## CYLN2 (Cytoplasmic linker 2, isoform CRA_b), Homo sapiens [A0A140VJG6]

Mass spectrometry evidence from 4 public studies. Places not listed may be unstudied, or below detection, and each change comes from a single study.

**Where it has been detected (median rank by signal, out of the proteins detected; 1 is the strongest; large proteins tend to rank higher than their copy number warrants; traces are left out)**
T2 cells: no. 850 of 4700 (1 study)
gingival fibroblasts (Homo sapiens with Human alphaherpesvirus 1): no. 1500 of 5200 (1 study)
coronary artery smooth muscle cells: no. 2100 of 3400 (1 study)
HMC3 cells: no. 5400 of 8200 (1 study)